**Gallus gallus PGD (6-phosphogluconate dehydrogenase, decarboxylating)**

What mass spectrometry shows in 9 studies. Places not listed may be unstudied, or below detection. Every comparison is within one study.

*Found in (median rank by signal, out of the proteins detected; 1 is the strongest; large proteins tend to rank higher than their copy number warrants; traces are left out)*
* bursa of Fabricius (Gallus gallus with Reticuloendotheliosis virus) — no. 140 of 5600 (1 study)
* DT40 cells — no. 260 of 5100 (2 studies, 250 to 270)
* embryonic fibroblasts — no. 190 of 2300 (1 study)
* brain — no. 370 of 6300 (1 study)
* chondrogenic micromass culture — no. 440 of 5900 (1 study)
* midbrain — no. 450 of 5800 (1 study)
* liver — no. 810 of 3300 (2 studies, 770 to 850)
* skeletal muscle — no. 610 of 1000 (1 study)

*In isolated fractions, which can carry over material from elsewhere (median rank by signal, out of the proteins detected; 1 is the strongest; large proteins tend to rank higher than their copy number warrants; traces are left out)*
* DT40 cells, chromatin — no. 800 of 4200 (1 study)

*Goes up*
* day 15 vs day 1 of chondrogenic culture — chondrogenic micromass cultures from chicken embryonic limb bud chondroprogenitor cells — 3.2× (n=3)
* day 6 vs day 1 of chondrogenic culture — chondrogenic micromass cultures from chicken embryonic limb bud chondroprogenitor cells — 2.4× (n=3)